Title: Sus scrofa probable ATP-dependent RNA helicase DDX6 isoform X1 (XP_013834908.1)

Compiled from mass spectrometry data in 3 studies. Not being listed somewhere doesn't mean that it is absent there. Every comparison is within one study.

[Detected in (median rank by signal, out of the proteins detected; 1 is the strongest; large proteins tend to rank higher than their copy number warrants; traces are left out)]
* muscle satellite cells | #960 of 2700 (1 study)
* skeletal muscle (thigh) | #1000 of 1700 (1 study)
* skeletal muscle (upper arm) | #1000 of 1600 (1 study)
* skeletal muscle | #1100 of 1800 (2 studies, 1000 to 1200)